## Negative-ion muscle lipids in obese adults with high versus low adipose fatty acid release

Obese adults were classified by the rate at which their adipose tissue releases fatty acids into the bloodstream. A high rate indicates adipose insulin resistance. Skeletal muscle biopsies taken before a hyperinsulinemic-euglycemic clamp were compared between people with high and low release rates, using negative-mode reversed-phase lipidomics.

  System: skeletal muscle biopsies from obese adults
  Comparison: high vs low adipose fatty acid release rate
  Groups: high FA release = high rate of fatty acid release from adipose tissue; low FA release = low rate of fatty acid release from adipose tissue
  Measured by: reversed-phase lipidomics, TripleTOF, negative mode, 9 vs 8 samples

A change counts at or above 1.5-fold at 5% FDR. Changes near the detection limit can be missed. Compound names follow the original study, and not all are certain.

Of 156 compounds compared, 1 was higher and none lower in “high FA release” than in “low FA release”.

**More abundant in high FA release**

| metabolite | factor | consistent replicates |
| --- | --- | --- |
| LPE 20:3 | 4.3-fold | 9/9 |

LPE 20:3, a minor lysophosphatidylethanolamine, is higher in the high-release group. People with medium release rates tend to resemble the high-release group for this lipid.